## Salmo salar LOC100380781, Zona pellucida sperm-binding protein 3

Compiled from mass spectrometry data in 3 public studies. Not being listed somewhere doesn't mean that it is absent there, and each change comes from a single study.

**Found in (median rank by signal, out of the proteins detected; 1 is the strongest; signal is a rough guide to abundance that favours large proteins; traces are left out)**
* blood plasma; no. 120 of 370 (1 study)
* blood serum; no. 160 of 440 (1 study)
* pituitary gland; no. 3900 of 9400 (1 study)